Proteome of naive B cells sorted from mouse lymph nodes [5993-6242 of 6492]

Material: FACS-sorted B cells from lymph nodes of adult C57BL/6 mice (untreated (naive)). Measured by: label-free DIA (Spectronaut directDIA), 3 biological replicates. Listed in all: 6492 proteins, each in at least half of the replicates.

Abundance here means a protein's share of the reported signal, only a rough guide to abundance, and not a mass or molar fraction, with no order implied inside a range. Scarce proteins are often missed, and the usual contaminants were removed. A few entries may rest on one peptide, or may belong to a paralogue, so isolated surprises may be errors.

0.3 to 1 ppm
Acsm5 (Acyl-coenzyme A synthetase ACSM5, mitochondrial) [Q8BGA8]; Adprm (Manganese-dependent ADP-ribose/CDP-alcohol diphosphatase) [Q99KS6]; Adrb2 (Beta-2 adrenergic receptor) [P18762]; Aff1 (AF4/FMR2 family member 1) [O88573]; Aktip (AKT-interacting protein) [Q64362]; Amph (Amphiphysin) [Q7TQF7]; Anapc11 (Anaphase-promoting complex subunit 11) [Q9CPX9]; Ap4s1 (AP-4 complex subunit sigma-1) [Q9WVL1]; Aph1a (Gamma-secretase subunit APH-1A) [Q8BVF7]; Arel1 (Apoptosis-resistant E3 ubiquitin protein ligase 1) [Q8CHG5]; Arfip2 (Arfaptin-2) [Q8K221]; Arid5a (AT-rich interactive domain-containing protein 5A) [Q3U108]; Ark2n (Protein ARK2N) [Q8BH50]; Arr3 (Arrestin-C) [Q9EQP6]; Arsb (Arylsulfatase B) [P50429]; Asb6 (Ankyrin repeat and SOCS box protein 6) [Q91ZU1]; Asxl2 (Putative Polycomb group protein ASXL2) [Q8BZ32]; Atf1 (Cyclic AMP-dependent transcription factor ATF-1) [P81269]; Atg13 (Autophagy-related protein 13) [Q91YI1]; Atp1a4 (Sodium/potassium-transporting ATPase subunit alpha-4) [Q9WV27]; Atrip (ATR-interacting protein) [Q8BMG1]; Aurkaip1 (Small ribosomal subunit protein mS38) [Q9DCJ7]; Axin1 (Axin-1) [O35625]; Bpnt2 (Golgi-resident adenosine 3',5'-bisphosphate 3'-phosphatase) [Q80V26]; C2cd2l (Phospholipid transfer protein C2CD2L) [Q80X80]; Capn15 (Calpain-15) [Q9JLG8].
Casd1 (N-acetylneuraminate (7)9-O-acetyltransferase) [Q7TN73]; Ccdc82 (Coiled-coil domain-containing protein 82) [Q6PG04]; Cct6b (T-complex protein 1 subunit zeta-2) [Q61390]; Cd86 (T-lymphocyte activation antigen CD86) [P42082]; Cebpg (CCAAT/enhancer-binding protein gamma) [P53568]; Cenpp (Centromere protein P) [Q9CZ92]; Cenpu (Centromere protein U) [Q8C4M7]; Cep131 (Centrosomal protein of 131 kDa) [Q62036]; Cep55 (Centrosomal protein of 55 kDa) [Q8BT07]; Cers5 (Ceramide synthase 5) [Q9D6K9]; Cfap418 (Cilia- and flagella-associated protein 418) [Q3UJP5]; Chchd10 (Q2CHCH domain-containing protein) [Q2V056]; Chchd7 (Coiled-coil-helix-coiled-coil-helix domain-containing protein 7) [Q8K2Q5]; Cnnm3 (Metal transporter CNNM3) [Q32NY4]; Cnr2 (Cannabinoid receptor 2) [P47936]; Cnst (Consortin) [Q8CBC4]; Coa5 (Cytochrome c oxidase assembly factor 5) [Q99M07]; Col6a1 (Collagen alpha-1(VI) chain) [Q04857]; Crip2 (Cysteine-rich protein 2) [Q9DCT8]; Csnk1g1 (Casein kinase I isoform gamma-1) [Q8BTH8]; Csnk1g2 (Casein kinase I isoform gamma-2) [Q8BVP5]; Csprs (Component of Sp100-rs) [Q99388]; Cyb5d2 (Neuferricin) [Q5SSH8]; D17h6s53e (Uncharacterized protein C6orf47 homolog) [Q9Z1R4]; Dda1 (DET1- and DDB1-associated protein 1) [Q9D9Z5]; Dgkd (Diacylglycerol kinase delta) [E9PUQ8].
Dhcr24 (Delta(24)-sterol reductase) [Q8VCH6]; Dmac2l (ATP synthase subunit s, mitochondrial) [Q9CRA7]; Dnajc16 (DnaJ homolog subfamily C member 16) [Q80TN4]; Dpagt1 (UDP-N-acetylglucosamine--dolichyl-phosphate N-acetylglucosaminephosphotransferase) [P42867]; Dpcd (Protein DPCD) [Q8BPA8]; Drosha (Ribonuclease 3) [Q5HZJ0]; Dus2 (tRNA-dihydrouridine(20) synthase [NAD(P)+]-like) [Q9D7B1]; Eef2k (Eukaryotic elongation factor 2 kinase) [O08796]; Elk3 (ETS domain-containing protein Elk-3) [P41971]; Entpd6 (Ectonucleoside triphosphate diphosphohydrolase 6) [Q3U0P5]; Erc1 (ELKS/Rab6-interacting/CAST family member 1) [Q99MI1]; Ercc6l (DNA excision repair protein ERCC-6-like) [Q8BHK9]; Evi2a (Protein EVI2A) [P20934]; Faap100 (Fanconi anemia core complex-associated protein 100) [A2ACJ2]; Fahd1 (Oxaloacetate tautomerase FAHD1, mitochondrial) [Q8R0F8]; Fam114a1 (Protein Noxp20) [Q9D281]; Fam120b (Constitutive coactivator of peroxisome proliferator-activated receptor gamma) [Q6RI63]; Fam210a (Protein FAM210A) [Q8BGY7]; Fars2 (Phenylalanine--tRNA ligase, mitochondrial) [Q99M01]; Fem1al/Fem1aa (Protein fem-1 homolog A-like) [Q8C0T1]; Fgg (Fibrinogen gamma chain) [Q8VCM7]; Fhit (Bis(5'-adenosyl)-triphosphatase) [O89106]; Fmnl3 (Formin-like protein 3) [Q6ZPF4]; Focad (Focadhesin) [A2AKG8]; Gca (Grancalcin) [Q8VC88]; Gde1 (Glycerophosphodiester phosphodiesterase 1) [Q9JL56].
Gpr89 (Golgi pH regulator) [Q8BS95]; Grpel2 (GrpE protein homolog 2, mitochondrial) [O88396]; Gtpbp10 (GTP-binding protein 10) [Q8K013]; Hbp1 (HMG box-containing protein 1) [Q8R316]; Heatr5a (HEAT repeat-containing protein 5A) [Q5PRF0]; Hmbox1 (Homeobox-containing protein 1) [Q8BJA3]; Ice2 (Little elongation complex subunit 2) [Q3UZ18]; Ier3ip1 (Immediate early response 3-interacting protein 1) [Q9CR20]; Igf2bp3 (Insulin-like growth factor 2 mRNA-binding protein 3) [Q9CPN8]; Igh-VJ558 (Ig heavy chain V region 108A) [P01758]; Il1rap (Interleukin-1 receptor accessory protein) [Q61730]; Ino80d (INO80 complex subunit D) [Q66JY2]; Ino80e (A0A0U1INO80 complex subunit E) [A0A0U1RQ91]; Isoc2b (Isochorismatase domain-containing protein 2B) [Q9DCC7]; Itpk1 (Inositol-tetrakisphosphate 1-kinase) [Q8BYN3]; Jarid2 (Protein Jumonji) [Q62315]; Junb (Transcription factor JunB) [P09450]; Katnb1 (Katanin p80 WD40 repeat-containing subunit B1) [Q8BG40]; Kctd18 (Q6Kctd18 protein) [Q6DI85]; Kdelr1 (ER lumen protein-retaining receptor 1) [Q99JH8]; Kdelr2 (ER lumen protein-retaining receptor 2) [Q9CQM2]; Kdm5b (Lysine-specific demethylase 5B) [Q80Y84]; Klf3 (Krueppel-like factor 3) [Q60980]; Knop1 (Lysine-rich nucleolar protein 1) [Q9Z2Q2]; L3mbtl2 (Lethal(3)malignant brain tumor-like protein 2) [P59178]; Lamc1 (Laminin subunit gamma-1) [P02468].
Leprot (Leptin receptor gene-related protein) [O89013]; Lipt1 (Lipoyl amidotransferase LIPT1, mitochondrial) [Q8VCM4]; Lsm10 (U7 snRNA-associated Sm-like protein LSm10) [Q8QZX5]; Lsm14b (Protein LSM14 homolog B) [Q8CGC4]; Mbp (Myelin basic protein) [P04370]; Med11 (Mediator of RNA polymerase II transcription subunit 11) [Q9D8C6]; Mettl18 (Histidine protein methyltransferase 1 homolog) [Q9CZ09]; Minpp1 (Multiple inositol polyphosphate phosphatase 1) [Q9Z2L6]; Mlx (Max-like protein X) [O08609]; Mppe1 (Metallophosphoesterase 1) [Q80XL7]; Mrpl42 (Large ribosomal subunit protein mL42) [Q9CPV3]; Mtrr (Methionine synthase reductase) [Q8C1A3]; Mynn (Myoneurin) [Q99MD8]; N4bp2l1 (NEDD4-binding protein 2-like 1) [Q3V2Q8]; N4bp3 (NEDD4-binding protein 3) [Q8C7U1]; Naa11 (N-alpha-acetyltransferase 11) [Q3UX61]; Naa38 (N-alpha-acetyltransferase 38, NatC auxiliary subunit) [Q9D2U5]; Nab1 (NGFI-A-binding protein 1) [Q61122]; Ncapg (E9Non-SMC condensin I complex, subunit G) [E9PWG6]; Ncoa7 (Nuclear receptor coactivator 7) [Q6DFV7]; Ndor1 (NADPH-dependent diflavin oxidoreductase 1) [A2AI05]; Ndufv3 (NADH dehydrogenase [ubiquinone] flavoprotein 3, mitochondrial) [Q8BK30]; Niban3 (D3Niban apoptosis regulator 3) [D3YZB0]; Notch2 (Neurogenic locus notch homolog protein 2) [O35516]; Nr1h2 (Oxysterols receptor LXR-beta) [Q60644]; Nt5dc3 (5'-nucleotidase domain-containing protein 3) [Q3UHB1].
Nthl1 (Endonuclease III-like protein 1) [O35980]; Oasl2 (2'-5'-oligoadenylate synthase-like protein 2) [Q9Z2F2]; Optn (Optineurin) [Q8K3K8]; Ostm1 (Osteopetrosis-associated transmembrane protein 1) [Q8BGT0]; P01806 (Ig heavy chain V region 441); P03977 (Ig kappa chain V-III region 50S10.1); P18524 (Ig heavy chain V region RF); P18525 (Ig heavy chain V region 5-84); Paat (ATPase PAAT) [Q9D2Q3]; Pced1b (PC-esterase domain-containing protein 1B) [Q8BGX1]; Pdf (Peptide deformylase, mitochondrial) [S4R2K0]; Peds1 (Plasmanylethanolamine desaturase 1) [Q99LQ7]; Pfkfb2 (6-phosphofructo-2-kinase/fructose-2,6-bisphosphatase 2) [P70265]; Pfn2 (Profilin-2) [Q9JJV2]; Phf20 (PHD finger protein 20) [Q8BLG0]; Pign (GPI ethanolamine phosphate transferase 1) [Q9R1S3]; Pla2g12a (Group XIIA secretory phospholipase A2) [Q9EPR2]; Plk4 (Serine/threonine-protein kinase PLK4) [Q64702]; Poc1a (POC1 centriolar protein homolog A) [Q8JZX3]; Polrmt (DNA-directed RNA polymerase, mitochondrial) [Q8BKF1]; Prag1 (Inactive tyrosine-protein kinase PRAG1) [Q571I4]; Prkra (Interferon-inducible double-stranded RNA-dependent protein kinase activator A) [Q9WTX2]; Prmt6 (Protein arginine N-methyltransferase 6) [Q6NZB1]; Prune2 (Protein prune homolog 2) [Q52KR3]; Ptar1 (A0A494B9Protein prenyltransferase alpha subunit repeat containing 1) [A0A494B9V8]; Pusl1 (tRNA pseudouridine synthase-like 1) [A2ADA5].
Pygo2 (Q3Pygopus 2) [Q3V113]; Q3TTL0 (Uncharacterized protein C3orf38 homolog); Q91WE4 (UPF0729 protein C18orf32 homolog); Q9CX25 (Uncharacterized protein C10orf143 homolog); R3hdm1 (B9R3hdm1 protein) [B9EHE8]; Rapgef4 (Rap guanine nucleotide exchange factor 4) [Q9EQZ6]; Rara (Retinoic acid receptor alpha) [P11416]; Rbm4b (RNA-binding protein 4B) [Q8VE92]; Rc3h1 (Roquin-1) [Q4VGL6]; Rft1 (Man(5)GlcNAc(2)-PP-dolichol translocation protein RFT1) [Q8C3B8]; Rfxank (DNA-binding protein RFXANK) [Q9Z205]; Rgp1 (RAB6A-GEF complex partner protein 2) [Q8BHT7]; Rlf (A2A7Rearranged L-myc fusion sequence) [A2A7F4]; Rlim (E3 ubiquitin-protein ligase RLIM) [Q9WTV7]; Rmi1 (RecQ-mediated genome instability protein 1) [Q9D4G9]; Rnf146 (E3 ubiquitin-protein ligase RNF146) [Q9CZW6]; S1pr1 (Sphingosine 1-phosphate receptor 1) [O08530]; Samd4b (Protein Smaug homolog 2) [Q80XS6]; Scai (Protein SCAI) [Q8C8N2]; Sec22a (Vesicle-trafficking protein SEC22a) [Q8BH47]; Selenok (Selenoprotein K) [Q9JLJ1]; Sfmbt1 (Scm-like with four MBT domains protein 1) [Q9JMD1]; Sft2d1 (Vesicle transport protein SFT2A) [Q5SSN7]; Sft2d3 (Vesicle transport protein SFT2C) [Q9CSV6]; Sh3bp5 (SH3 domain-binding protein 5) [Q9Z131]; Shq1 (Protein SHQ1 homolog) [Q7TMX5].
Sil1 (Nucleotide exchange factor SIL1) [Q9EPK6]; Slain1 (SLAIN motif-containing protein 1) [Q68FF7]; Slc25a25 (Mitochondrial adenyl nucleotide antiporter SLC25A25) [A2ASZ8]; Slc25a30 (Kidney mitochondrial carrier protein 1) [Q9CR58]; Slc35b4 (Nucleotide sugar transporter SLC35B4) [Q8CIA5]; Slc35c1 (GDP-fucose transporter 1) [Q8BLX4]; Slc38a7 (Sodium-coupled neutral amino acid transporter 7) [Q8BWH0]; Slx4ip (Protein SLX4IP) [Q9D7Y9]; Smad3 (Mothers against decapentaplegic homolog 3) [Q8BUN5]; Smim26 (Q3Gene model 561, (NCBI)) [Q3V460]; Smim8 (Small integral membrane protein 8) [Q9CQQ0]; Snrk (SNF-related serine/threonine-protein kinase) [Q8VDU5]; Snrnp35 (U11/U12 small nuclear ribonucleoprotein 35 kDa protein) [Q9D384]; Snx11 (Sorting nexin-11) [Q91WL6]; Snx25 (Sorting nexin-25) [Q3ZT31]; Sos2 (Son of sevenless homolog 2) [Q02384]; Spc25 (Kinetochore protein Spc25) [Q3UA16]; Spib (Transcription factor Spi-B) [O35906]; Spns1 (Protein spinster homolog 1) [Q8R0G7]; Stk25 (Serine/threonine-protein kinase 25) [Q9Z2W1]; Tab3 (TGF-beta-activated kinase 1 and MAP3K7-binding protein 3) [Q571K4]; Talpid3 (Protein TALPID3) [E9PV87]; Tbc1d23 (TBC1 domain family member 23) [Q8K0F1]; Tcf12 (Transcription factor 12) [Q61286]; Tepsin (AP-4 complex accessory subunit Tepsin) [Q3U3N6]; Timeless (Protein timeless homolog) [Q9R1X4].
Tle5 (TLE family member 5) [P63002]; Tlr1 (Toll-like receptor 1) [Q9EPQ1]; Tlr7 (Toll-like receptor 7) [P58681]; Tmco6 (Transmembrane and coiled-coil domain-containing protein 6) [Q8BQX5]; Tmem163 (Transmembrane protein 163) [Q8C996]; Tmem177 (Transmembrane protein 177) [Q8BPE4]; Tmem70 (Transmembrane protein 70, mitochondrial) [Q921N7]; Tmem97 (Sigma intracellular receptor 2) [Q8VD00]; Tmod2 (Tropomodulin-2) [Q9JKK7]; Tnnc2 (Troponin C, skeletal muscle) [P20801]; Tor1aip2 (Torsin-1A-interacting protein 2) [Q8BYU6]; Tor4a (Torsin-4A) [Q8BH02]; Tpcn1 (Two pore calcium channel protein 1) [Q9EQJ0]; Traf3 (TNF receptor-associated factor 3) [Q60803]; Traf7 (E3 ubiquitin-protein ligase TRAF7) [Q922B6]; Trdmt1 (tRNA (cytosine(38)-C(5))-methyltransferase) [O55055]; Trim32 (E3 ubiquitin-protein ligase TRIM32) [Q8CH72]; Trim35 (E3 ubiquitin-protein ligase TRIM35) [Q8C006]; Tti2 (TELO2-interacting protein 2) [Q8BGV4]; Tubb2b (Tubulin beta-2B chain) [Q9CWF2]; Unkl (Putative E3 ubiquitin-protein ligase UNKL) [Q5FWH2]; Usp33 (Ubiquitin carboxyl-terminal hydrolase 33) [Q8R5K2]; Vamp5 (Vesicle-associated membrane protein 5) [Q9Z2P8]; Vhl (von Hippel-Lindau disease tumor suppressor) [P40338]; Vps13d (B1Vacuolar protein sorting 13D) [B1ART1]; Vps37c (Vacuolar protein sorting-associated protein 37C) [Q8R105].
Wdr90 (WD repeat-containing protein 90) [Q6ZPG2]; Wrn (Bifunctional 3'-5' exonuclease/ATP-dependent helicase WRN) [O09053]; Xylt1 (Xylosyltransferase 1) [Q811B1]; Yaf2 (YY1-associated factor 2) [Q99LW6]; Yeats2 (YEATS domain-containing protein 2) [Q3TUF7]; Zbtb17 (Zinc finger and BTB domain-containing protein 17) [Q60821]; Zdhhc18 (Palmitoyltransferase ZDHHC18) [Q5Y5T2]; Zdhhc3 (Palmitoyltransferase ZDHHC3) [Q8R173]; Zfand5 (AN1-type zinc finger protein 5) [O88878]; Zfp26 (Zinc finger protein 26) [P10076]; Znf260 (Zinc finger protein 260) [Q62513]; Znf281 (Zinc finger protein 281) [Q99LI5]; Znf513 (Zinc finger protein 513) [Q6PD29]; Znf691 (Zinc finger protein 691) [Q3TDE8]; Znhit2 (Zinc finger HIT domain-containing protein 2) [Q9QY66]; Zrsr2-ps1 (U2 small nuclear ribonucleoprotein auxiliary factor 35 kDa subunit-related protein 2-like) [Q64707].